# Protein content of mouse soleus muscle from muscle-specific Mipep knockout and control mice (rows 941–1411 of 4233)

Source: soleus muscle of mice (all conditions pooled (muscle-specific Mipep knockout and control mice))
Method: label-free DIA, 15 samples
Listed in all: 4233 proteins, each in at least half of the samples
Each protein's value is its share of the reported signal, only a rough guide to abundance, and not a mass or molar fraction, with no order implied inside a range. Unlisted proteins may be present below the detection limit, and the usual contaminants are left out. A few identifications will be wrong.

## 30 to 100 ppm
Mth938 domain-containing protein (Aamdc); ATP-binding cassette sub-family B member 10, mitochondrial (Abcb10); Mitochondrial potassium channel ATP-binding subunit (Abcb8); 3-ketoacyl-CoA thiolase A, peroxisomal (Acaa1a); Isobutyryl-CoA dehydrogenase, mitochondrial (Acad8); Complex I assembly factor ACAD9, mitochondrial (Acad9); Cytoplasmic aconitate hydratase (Aco1); Acyl-coenzyme A thioesterase 9, mitochondrial (Acot9); Peroxisomal acyl-coenzyme A oxidase 1 (Acox1); Medium-chain acyl-CoA ligase ACSF2, mitochondrial (Acsf2); Beta-actin-like protein 2 (Actbl2); Actin-related protein 2 (Actr2); Actin-related protein 3 (Actr3); Alcohol dehydrogenase 1 (Adh1); Proteasomal ubiquitin receptor ADRM1 (Adrm1); AFG1-like ATPase (Afg1l); Mitochondrial inner membrane m-AAA protease component AFG3L2 (Afg3l2); Acylglycerol kinase, mitochondrial (Agk); Activator of 90 kDa heat shock protein ATPase homolog 1 (Ahsa1); Aminoacyl tRNA synthase complex-interacting multifunctional protein 1 (Aimp1); Aldo-keto reductase family 1 member A1 (Akr1a1); Aflatoxin B1 aldehyde reductase member 2 (Akr7a2); Delta-aminolevulinic acid dehydratase (Alad); Aldehyde dehydrogenase 1A1 (Aldh1a1); Aldehyde dehydrogenase, cytosolic 1 (Aldh1a7/Aldh1a1).
Alpha-aminoadipic semialdehyde dehydrogenase (Aldh7a1); Ankyrin-3 (Ank3); Acidic leucine-rich nuclear phosphoprotein 32 family member A (Anp32a); Acidic leucine-rich nuclear phosphoprotein 32 family member B (Anp32b); Acidic leucine-rich nuclear phosphoprotein 32 family member E (Anp32e); Amine oxidase [copper-containing] 3 (Aoc3); AP-2 complex subunit mu (Ap2m1); DNA repair nuclease/redox regulator APEX1 (Apex1); Apolipoprotein E (Apoe); Beta-2-glycoprotein 1 (Apoh); ADP-ribosylation factor 1 (Arf1); ADP-ribosylation factor 4 (Arf4); ADP-ribosylation factor-like protein 8A (Arl8a/Arl8b); ADP-ribosylation factor-like protein 8B (Arl8b); Actin-related protein 2/3 complex subunit 1B (Arpc1b); Actin-related protein 2/3 complex subunit 2 (Arpc2); Actin-related protein 2/3 complex subunit 4 (Arpc4); Actin-related protein 2/3 complex subunit 5 (Arpc5); Actin-related protein 2/3 complex subunit 5-like protein (Arpc5l); Ecto-ADP-ribosyltransferase 3 (Art3); Aspartyl/asparaginyl beta-hydroxylase (Asph); Outer mitochondrial transmembrane helix translocase (Atad1); ATPase family AAA domain-containing protein 3A (Atad3a); Bifunctional purine biosynthesis protein ATIC (Atic); Atlastin-3 (Atl3).
Sodium/potassium-transporting ATPase subunit beta-3 (Atp1b3); V-type proton ATPase catalytic subunit A (Atp6v1a); V-type proton ATPase subunit B, brain isoform (Atp6v1b2); Barrier-to-autointegration factor (Banf1); Apoptosis regulator BAX (Bax); Basal cell adhesion molecule (Bcam); Mitochondrial chaperone BCS1 (Bcs1l); Bleomycin hydrolase (Blmh); Biliverdin reductase A (Blvra); BCL2/adenovirus E1B 19 kDa protein-interacting protein 3 (Bnip3); BolA-like protein 3 (Bola3); Bisphosphoglycerate mutase (Bpgm); Golgi-resident adenosine 3',5'-bisphosphate 3'-phosphatase (Bpnt2); Transcription factor BTF3 (Btf3); Transcription factor BTF3 homolog 4 (Btf3l4); Voltage-dependent L-type calcium channel subunit beta-3 (Cacnb3/Cacnb1); Calcium/calmodulin-dependent protein kinase type II subunit beta (Camk2b); Calcium/calmodulin-dependent protein kinase type II subunit delta (Camk2d); Macrophage-capping protein (Capg); Calpain-2 catalytic subunit (Capn2); Cysteine--tRNA ligase, cytoplasmic (Cars1); Calpastatin (Cast); Caveolae-associated protein 3 (Cavin3); T-complex protein 1 subunit epsilon (Cct5); T-complex protein 1 subunit eta (Cct7).
CD2-associated protein (Cd2ap); CD9 antigen (Cd9); Hsp90 co-chaperone Cdc37 (Cdc37); Cell division control protein 42 homolog (Cdc42); CDP-diacylglycerol--inositol 3-phosphatidyltransferase (Cdipt); Centromere protein V (Cenpv); Chondroadherin (Chad); Charged multivesicular body protein 4b (Chmp4b); CDGSH iron-sulfur domain-containing protein 2 (Cisd2); CDGSH iron-sulfur domain-containing protein 3, mitochondrial (Cisd3); ATP-dependent Clp protease proteolytic subunit, mitochondrial (Clpp); ATP-dependent clpX-like chaperone, mitochondrial (Clpx); Chymase (Cma1); Collagen alpha-1(XVIII) chain (Col18a1); Collagen alpha-1(III) chain (Col3a1); Collagen alpha-3(IV) chain (Col4a3); Coatomer subunit alpha (Copa); COP9 signalosome complex subunit 4 (Cops4); COP9 signalosome complex subunit 5 (Cops5); COP9 signalosome complex subunit 6 (Cops6); COP9 signalosome complex subunit 7a (Cops7a); COP9 signalosome complex subunit 8 (Cops8); Coronin-6 (Coro6); Ceruloplasmin (Cp); Cysteine-rich protein 2 (Crip2).
Adapter molecule crk (Crk); Exportin-2 (Cse1l); Casein kinase II subunit alpha (Csnk2a1); Casein kinase II subunit beta (Csnk2b); Src substrate cortactin (Cttn); Cullin-5 (Cul5); NADH-cytochrome b5 reductase 1 (Cyb5r1); Cytohesin-1 (Cyth1); CXXC motif containing zinc binding protein (Czib); Dystroglycan 1 (Dag1); Small ribosomal subunit protein mS29 (Dap3); Aspartate--tRNA ligase, cytoplasmic (Dars1); N(G),N(G)-dimethylarginine dimethylaminohydrolase 1 (Ddah1); DNA damage-binding protein 1 (Ddb1); Dolichyl-diphosphooligosaccharide--protein glycosyltransferase 48 kDa subunit (Ddost); ATP-dependent RNA helicase DDX39A (Ddx39a/Ddx39b); ATP-dependent RNA helicase DDX3X (Ddx3x); Probable ATP-dependent RNA helicase DDX5 (Ddx5); Probable ATP-dependent RNA helicase DDX6 (Ddx6); Density-regulated protein (Denr); D-glutamate cyclase, mitochondrial (Dglucy); Dehydrogenase/reductase SDR family member 11 (Dhrs11); Dehydrogenase/reductase SDR family member 7 (Dhrs7); ATP-dependent RNA helicase DHX30 (Dhx30); Dipeptidyl peptidase 3 (Dpp3).
Dual specificity protein phosphatase 23 (Dusp23); Cytoplasmic dynein 1 light intermediate chain 1 (Dync1li1); Cytoplasmic dynein 1 light intermediate chain 2 (Dync1li2); Dynein light chain 1, cytoplasmic (Dynll1/Dynll2); Dysferlin (Dysf); EH domain-containing protein 3 (Ehd3/Ehd1); Eukaryotic translation initiation factor 2A (Eif2a); Eukaryotic translation initiation factor 2 subunit 1 (Eif2s1); Eukaryotic translation initiation factor 2 subunit 3, X-linked (Eif2s3x); Eukaryotic translation initiation factor 3 subunit A (Eif3a); Eukaryotic translation initiation factor 3 subunit E (Eif3e); Eukaryotic translation initiation factor 3 subunit K (Eif3k); Eukaryotic translation initiation factor 3 subunit L (Eif3l); Eukaryotic initiation factor 4A-I (Eif4a1); Eukaryotic translation initiation factor 4B (Eif4b); Eukaryotic translation initiation factor 4 gamma 1 (Eif4g1); Eukaryotic translation initiation factor 5 (Eif5); Eukaryotic translation initiation factor 6 (Eif6); Elongin-B (Elob); ER membrane protein complex subunit 1 (Emc1); Emerin (Emd); Echinoderm microtubule-associated protein-like 2 (Eml2); Ectonucleoside triphosphate diphosphohydrolase 1 (Entpd1); Laforin (Epm2a); Endoplasmic reticulum aminopeptidase 1 (Erap1).
Extended synaptotagmin-1 (Esyt1); Coagulation factor XIII A chain (F13a1); Oxaloacetate tautomerase FAHD1, mitochondrial (Fahd1); Ubiquitin-like FUBI-ribosomal protein eS30 fusion protein (Fau); Fibulin-5 (Fbln5); Fructose-1,6-bisphosphatase isozyme 2 (Fbp2); Fermitin family homolog 2 (Fermt2); Peptidyl-prolyl cis-trans isomerase FKBP2 (Fkbp2); Far upstream element-binding protein 1 (Fubp1); Ras GTPase-activating protein-binding protein 1 (G3bp1); Glycine cleavage system H protein, mitochondrial (Gcsh); Guanine deaminase (Gda); Rab GDP dissociation inhibitor alpha (Gdi1); Elongation factor G, mitochondrial (Gfm1); Growth hormone-inducible transmembrane protein (Ghitm); Glutaredoxin-1 (Glrx); Glutamine synthetase (Glul); Guanine nucleotide-binding protein G(i) subunit alpha-2 (Gnai2); Guanine nucleotide-binding protein G(s) subunit alpha isoforms short (Gnas); Guanine nucleotide-binding protein G(I)/G(S)/G(T) subunit beta-1 (Gnb1); Glycerol-3-phosphate dehydrogenase 1-like protein (Gpd1l); Glycerol-3-phosphate dehydrogenase, mitochondrial (Gpd2); Phospholipid hydroperoxide glutathione peroxidase GPX4 (Gpx4); Growth factor receptor-bound protein 2 (Grb2); Gasdermin-A3 (Gsdma3).
Glutathione reductase, mitochondrial (Gsr); Glutathione S-transferase Mu 2 (Gstm2); Very-long-chain (3R)-3-hydroxyacyl-CoA dehydratase 1 (Hacd1); Hydroxyacylglutathione hydrolase, mitochondrial (Hagh); Histidine--tRNA ligase, cytoplasmic (Hars1); Hemoglobin subunit beta-2 (Hbb-b2); Hepatoma-derived growth factor (Hdgf); Haloacid dehalogenase-like hydrolase domain-containing protein 2 (Hdhd2); Haloacid dehalogenase-like hydrolase domain-containing 5 (Hdhd5); Hydroxymethylglutaryl-CoA lyase, mitochondrial (Hmgcl); Heme oxygenase 2 (Hmox2); Heterogeneous nuclear ribonucleoproteins C1/C2 (Hnrnpc); Heterogeneous nuclear ribonucleoprotein H (Hnrnph1/Hnrnph2); Heterogeneous nuclear ribonucleoprotein L (Hnrnpl); Protein Hook homolog 3 (Hook3); Heterochromatin protein 1-binding protein 3 (Hp1bp3); Serine protease HTRA2, mitochondrial (Htra2); Insulin-degrading enzyme (Ide); Ig gamma-1 chain C region secreted form (Ighg1); Immunoglobulin heavy constant mu (Ighm); Scaffold protein ILK (Ilk); Inositol monophosphatase 1 (Impa1); Phosphatidylinositol 3,4,5-trisphosphate 5-phosphatase 2 (Inppl1); Importin-5 (Ipo5); Iron-sulfur cluster assembly 2 homolog, mitochondrial (Isca2).
Ubiquitin-like protein ISG15 (Isg15); Isochorismatase domain-containing protein 2A (Isoc2a); Integrin alpha-1 (Itga1); Integrin alpha-7 (Itga7); Inter-alpha-trypsin inhibitor heavy chain H1 (Itih1); Inosine triphosphate pyrophosphatase (Itpa); Importin subunit alpha-4 (Kpna3); Importin subunit alpha-3 (Kpna4/Kpna3); Kynurenine--oxoglutarate transaminase 3 (Kyat3); L-2-hydroxyglutarate dehydrogenase, mitochondrial (L2hgdh); Endoribonuclease LACTB2 (Lactb2); Laminin subunit alpha-4 (Lama4); Lysosome-associated membrane glycoprotein 1 (Lamp1); LanC-like protein 2 (Lancl2); Leucine--tRNA ligase, cytoplasmic (Lars1); LIM and SH3 domain protein 1 (Lasp1); Delta(14)-sterol reductase LBR (Lbr); Plastin-2 (Lcp1); LIM and senescent cell antigen-like-containing domain protein 1 (Lims1); Vesicular integral-membrane protein VIP36 (Lman2); Leiomodin-2 (Lmod2); Lipoprotein lipase (Lpl); Leucine-rich repeat serine/threonine-protein kinase 1 (Lrrk1); Acyl-protein thioesterase 2 (Lypla2); Protein LZIC (Lzic).
Core histone macro-H2A.1 (Macroh2a1); Lysosomal alpha-mannosidase (Man2b1); Amine oxidase [flavin-containing] B (Maob); Dual specificity mitogen-activated protein kinase kinase 1 (Map2k1); Dual specificity mitogen-activated protein kinase kinase 6 (Map2k6); Mitogen-activated protein kinase kinase kinase 20 (Map3k20); Mitogen-activated protein kinase 1 (Mapk1); Mitogen-activated protein kinase 12 (Mapk12); Mitogen-activated protein kinase 14 (Mapk14); Microtubule-associated protein RP/EB family member 1 (Mapre1); Microtubule-associated protein tau (Mapt); Methionine--tRNA ligase, cytoplasmic (Mars1); Cell surface glycoprotein MUC18 (Mcam); Malignant T-cell-amplified sequence 1 (Mcts1); NADP-dependent malic enzyme (Me1); NADP-dependent malic enzyme, mitochondrial (Me3); Enoyl-[acyl-carrier-protein] reductase, mitochondrial (Mecr); Microfibrillar-associated protein 2 (Mfap2); Monoglyceride lipase (Mgll); GATOR2 complex protein MIOS (Mios); Muscular LMNA-interacting protein (Mlip); Methylmalonic aciduria type A homolog, mitochondrial (Mmaa); Methylmalonyl-CoA mutase, mitochondrial (Mmut); 3-mercaptopyruvate sulfurtransferase (Mpst); Methylthioribose-1-phosphate isomerase (Mri1).
Large ribosomal subunit protein mL41 (Mrpl41); Small ribosomal subunit protein mS27 (Mrps27); Small ribosomal subunit protein mS33 (Mrps33); Small ribosomal subunit protein mS34 (Mrps34); Small ribosomal subunit protein uS7m (Mrps7); Ribosome-recycling factor, mitochondrial (Mrrf); RNA-binding protein Musashi homolog 2 (Msi2); Mitochondrial peptide methionine sulfoxide reductase (Msra); Methionine-R-sulfoxide reductase B3, mitochondrial (Msrb3); Mitochondrial amidoxime reducing component 2 (Mtarc2); Mitochondrial fission process protein 1 (Mtfp1); C-1-tetrahydrofolate synthase, cytoplasmic (Mthfd1); Murinoglobulin-1 (Mug1); Myosin-binding protein H (Mybph); Myosin-10 (Myh10); Myosin-14 (Myh14); Myosin light chain kinase, smooth muscle (Mylk); Unconventional myosin-Id (Myo1d); Myocilin (Myoc); Myopalladin (Mypn); NEDD8-activating enzyme E1 regulatory subunit (Nae1); Nucleosome assembly protein 1-like 4 (Nap1l4); Alpha-soluble NSF attachment protein (Napa); Asparagine--tRNA ligase, cytoplasmic (Nars1); ATP-dependent (S)-NAD(P)H-hydrate dehydratase (Naxd).
Neutral cholesterol ester hydrolase 1 (Nceh1); NADH dehydrogenase [ubiquinone] 1 alpha subcomplex assembly factor 4 (Ndufaf4); E3 ubiquitin-protein ligase NEDD4 (Nedd4); Neurofilament heavy polypeptide (Nefh); Nexilin (Nexn); Cysteine desulfurase (Nfs1); NFU1 iron-sulfur cluster scaffold homolog, mitochondrial (Nfu1); Omega-amidase NIT2 (Nit2); NLR family member X1 (Nlrx1); Nucleolar complex protein 3 homolog (Noc3l); Nucleolar protein 3 (Nol3); Ribosyldihydronicotinamide dehydrogenase [quinone] (Nqo2); Nucleoside diphosphate-linked moiety X motif 6 (Nudt6); OCIA domain-containing protein 1 (Ociad1); UDP-N-acetylglucosamine--peptide N-acetylglucosaminyltransferase 110 kDa subunit (Ogt); Dynamin-like GTPase OPA1, mitochondrial (Opa1); Optic atrophy 3 protein homolog (Opa3); Ubiquitin thioesterase OTUB1 (Otub1); Ig gamma-2A chain C region secreted form (P01864); Ig gamma-3 chain C region (P03987); Proliferation-associated protein 2G4 (Pa2g4); Polyadenylate-binding protein 1 (Pabpc1); Platelet-activating factor acetylhydrolase IB subunit beta (Pafah1b1); Bifunctional phosphoribosylaminoimidazole carboxylase/phosphoribosylaminoimidazole succinocarboxamide synthetase (Paics); Palmdelphin (Palmd).
Mitochondrial import inner membrane translocase subunit TIM16 (Pam16); Pre-B-cell leukemia transcription factor-interacting protein 1 (Pbxip1); Pyruvate carboxylase, mitochondrial (Pc); Poly(rC)-binding protein 2 (Pcbp2); Choline-phosphate cytidylyltransferase A (Pcyt1a); 28 kDa heat- and acid-stable phosphoprotein (Pdap1); Programmed cell death protein 5 (Pdcd5); Programmed cell death 6-interacting protein (Pdcd6ip); [Pyruvate dehydrogenase (acetyl-transferring)] kinase isozyme 1, mitochondrial (Pdk1); PGC-1 and ERR-induced regulator in muscle protein 1 (Perm1); Prefoldin subunit 2 (Pfdn2); Prefoldin subunit 5 (Pfdn5); 6-phosphogluconate dehydrogenase, decarboxylating (Pgd); Phosphorylase b kinase regulatory subunit alpha, skeletal muscle isoform (Phka1); Phosphorylase b kinase regulatory subunit beta (Phkb); Phosphorylase b kinase gamma catalytic chain, skeletal muscle/heart isoform (Phkg1); Phosphoethanolamine/phosphocholine phosphatase (Phospho1); Peptidyl-prolyl cis-trans isomerase NIMA-interacting 1 (Pin1); Plasminogen (Plg); Perilipin-3 (Plin3); Plastin-3 (Pls3); Xaa-Arg dipeptidase (Pm20d2); Phosphomannomutase 2 (Pmm2); Mitochondrial-processing peptidase subunit alpha (Pmpca); Purine nucleoside phosphorylase (Pnp).
Peptidyl-prolyl cis-trans isomerase D (Ppid); Periplakin (Ppl); Protein phosphatase 1B (Ppm1b); Serine/threonine-protein phosphatase 2A 55 kDa regulatory subunit B alpha isoform (Ppp2r2a); Protein phosphatase 3 catalytic subunit alpha (Ppp3ca); Serine/threonine-protein phosphatase 2B catalytic subunit beta isoform (Ppp3cb/Ppp3ca); Serine/threonine-protein phosphatase 5 (Ppp5c); cAMP-dependent protein kinase type I-alpha regulatory subunit (Prkar1a); Protein arginine N-methyltransferase 1 (Prmt1); Peripherin (Prph); Ribose-phosphate pyrophosphokinase 1 (Prps1); Prostamide/prostaglandin F synthase (Prxl2b); Prosaposin (Psap); Proteasome subunit alpha type-2 (Psma2); Proteasome subunit beta type-2 (Psmb2); Proteasome subunit beta type-3 (Psmb3); 26S proteasome regulatory subunit 8 (Psmc5); 26S proteasome non-ATPase regulatory subunit 1 (Psmd1); 26S proteasome non-ATPase regulatory subunit 12 (Psmd12); 26S proteasome non-ATPase regulatory subunit 9 (Psmd9); Proteasome activator complex subunit 1 (Psme1); Prostaglandin E synthase 2 (Ptges2); Prostaglandin E synthase 3 (Ptges3); Parathymosin (Ptms); Serine/threonine-protein phosphatase 2A activator (Ptpa).
UPF0598 protein C8orf82 homolog (Q8VE95); KH domain-containing RNA-binding protein QKI (Qki); Ras-related protein Rab-14 (Rab14); Ras-related protein Rab-1A (Rab1a); Ras-related protein Rab-1B (Rab1b); Ras-related protein Rab-2A (Rab2a); Ras-related protein Rab-6A (Rab6a/Rab6b); Ras-related C3 botulinum toxin substrate 1 (Rac1); UV excision repair protein RAD23 homolog B (Rad23b); Ran-specific GTPase-activating protein (Ranbp1); Arginine--tRNA ligase, cytoplasmic (Rars1); Histone-binding protein RBBP4 (Rbbp4/Rbbp7); RNA binding motif protein, X-linked-like-1 (Rbmxl1/Rbmx); Reticulocalbin-3 (Rcn3); Transforming protein RhoA (Rhoa); E3 ubiquitin-protein ligase RNF114 (Rnf114); Reactive oxygen species modulator 1 (Romo1); Large ribosomal subunit protein eL20 (Rpl18a); Large ribosomal subunit protein eL21 (Rpl21); Large ribosomal subunit protein uL14 (Rpl23); Large ribosomal subunit protein uL29 (Rpl35); Large ribosomal subunit protein eL36 (Rpl36); Large ribosomal subunit protein eL42 (Rpl36a); Large ribosomal subunit protein uL18 (Rpl5); Dolichyl-diphosphooligosaccharide--protein glycosyltransferase subunit 1 (Rpn1).
Small ribosomal subunit protein uS19 (Rps15); Small ribosomal subunit protein uS12 (Rps23); Small ribosomal subunit protein eS24 (Rps24); Ribosomal protein S6 kinase alpha-3 (Rps6ka3); Ras-related GTP-binding protein C (Rragc); Ribosome-binding protein 1 (Rrbp1); RNA 3'-terminal phosphate cyclase (RtcA); RNA-splicing ligase RtcB homolog (Rtcb); RNA transcription, translation and transport factor protein (RTRAF); RuvB-like 1 (Ruvbl1); Protein S100-A4 (S100a4); SAP domain-containing ribonucleoprotein (Sarnp); Serine--tRNA ligase, cytoplasmic (Sars1); Ribosome maturation protein SBDS (Sbds); Saccharopine dehydrogenase-like oxidoreductase (Sccpdh); Vesicle-trafficking protein SEC22b (Sec22b); Septin-2 (Septin2); Septin-7 (Septin7); Alpha-2-antiplasmin (Serpinf2); Protein SET (Set); Splicing factor 3A subunit 1 (Sf3a1); Splicing factor, proline- and glutamine-rich (Sfpq); Alpha-sarcoglycan (Sgca); SH3 domain-binding glutamic acid-rich-like protein 3 (Sh3bgrl3); Serine hydroxymethyltransferase, mitochondrial (Shmt2).
NAD-dependent protein deacetylase sirtuin-2 (Sirt2); S-phase kinase-associated protein 1 (Skp1); Mitochondrial glutamate carrier 1 (Slc25a22); SRA stem-loop-interacting RNA-binding protein, mitochondrial (Slirp); Essential MCU regulator, mitochondrial (Smdt1); Small integral membrane protein 20 (Smim20); Gamma-synuclein (Sncg); Staphylococcal nuclease domain-containing protein 1 (Snd1); Small nuclear ribonucleoprotein Sm D2 (Snrpd2); Small nuclear ribonucleoprotein Sm D3 (Snrpd3); NHP2-like protein 1 (Snu13); Striated muscle-specific serine/threonine-protein kinase (Speg); SPRY domain-containing protein 4 (Spryd4); Serine/arginine-rich splicing factor 1 (Srsf1); Serine/arginine-rich splicing factor 7 (Srsf7); Single-stranded DNA-binding protein, mitochondrial (Ssbp1); Translocon-associated protein subunit alpha (Ssr1); SH3 and cysteine-rich domain-containing protein 3 (Stac3); Metalloreductase STEAP4 (Steap4); Stomatin (Stom); Sulfite oxidase, mitochondrial (Suox); Surfeit locus protein 4 (Surf4); Translational activator of cytochrome c oxidase 1 (Taco1); Threonine--tRNA ligase 1, cytoplasmic (Tars1); Tubulin-specific chaperone A (Tbca).
Thrombospondin-1 (Thbs1); Thy-1 membrane glycoprotein (Thy1); Fructose-2,6-bisphosphatase TIGAR (Tigar); Mitochondrial import inner membrane translocase subunit Tim13 (Timm13); Mitochondrial import inner membrane translocase subunit TIM50 (Timm50); Transmembrane emp24 domain-containing protein 10 (Tmed10); Transmembrane emp24 domain-containing protein 4 (Tmed4); Voltage-gated monoatomic cation channel TMEM109 (Tmem109); Transmembrane protein 256 (Tmem256); Transmembrane protein 70, mitochondrial (Tmem70); Tenascin (Tnc); Toll-interacting protein (Tollip); Tumor protein D54 (Tpd52l2); Tripeptidyl-peptidase 2 (Tpp2); Trafficking protein particle complex subunit 3 (Trappc3); Tripartite motif-containing protein 54 (Trim54); E3 ubiquitin-protein ligase TRIM63 (Trim63/Trim54); Elongation factor Ts, mitochondrial (Tsfm); Translin (Tsn); Thiosulfate sulfurtransferase (Tst); Tubulin beta-3 chain (Tubb3); Tubulin beta-4A chain (Tubb4a); Tubulin beta-6 chain (Tubb6); Twinfilin-2 (Twf2); Beta-taxilin (Txlnb).
Ubiquitin-conjugating enzyme E2 K (Ube2k); Ubiquitin-conjugating enzyme E2 variant 2 (Ube2v2); UBX domain-containing protein 1 (Ubxn1); UBX domain-containing protein 2B (Ubxn2b); Ubiquitin carboxyl-terminal hydrolase isozyme L1 (Uchl1); Ubiquitin carboxyl-terminal hydrolase isozyme L3 (Uchl3); Putative mitochondrial transporter UCP3 (Ucp3); Ubiquitin-fold modifier-conjugating enzyme 1 (Ufc1); Ubiquitin recognition factor in ER-associated degradation protein 1 (Ufd1); Ubiquitin-fold modifier 1 (Ufm1); UDP-glucose:glycoprotein glucosyltransferase 1 (Uggt1); Vesicle-associated membrane protein 3 (Vamp3/Vamp2); Vesicle-associated membrane protein 5 (Vamp5); Vacuolar protein-sorting-associated protein 25 (Vps25); Vacuolar protein sorting-associated protein 26A (Vps26a); Vacuolar protein sorting-associated protein 29 (Vps29); von Willebrand factor A domain-containing protein 1 (Vwa1); Xaa-Pro aminopeptidase 1 (Xpnpep1); Tyrosine--tRNA ligase, cytoplasmic (Yars1); Synaptobrevin homolog YKT6 (Ykt6); 14-3-3 protein theta (Ywhaq).